# CHLRE_16g662702v5 (RRM domain-containing protein) in Chlamydomonas reinhardtii

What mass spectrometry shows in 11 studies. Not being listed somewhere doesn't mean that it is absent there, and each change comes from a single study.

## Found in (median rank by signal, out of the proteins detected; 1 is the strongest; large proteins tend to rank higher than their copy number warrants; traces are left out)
- cultured cells | #700 of 2600 (11 studies, middle half 540 to 1200)

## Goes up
- Chlamydomonas reinhardtii cells grown photoautotrophically in TP medium (strains CC-124, CC-125 and CC-4375 IFT46::YFP); high light for 24 h vs normal light: 3.4-fold (n=12)

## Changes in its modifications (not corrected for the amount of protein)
- S240 phosphorylation (CHLRE_16g662702v5): Chlamydomonas reinhardtii cells grown photoautotrophically in TP medium (strains CC-124, CC-125 and CC-4375 IFT46::YFP); high light for 24 h vs normal light: 5.2-fold higher (n=12)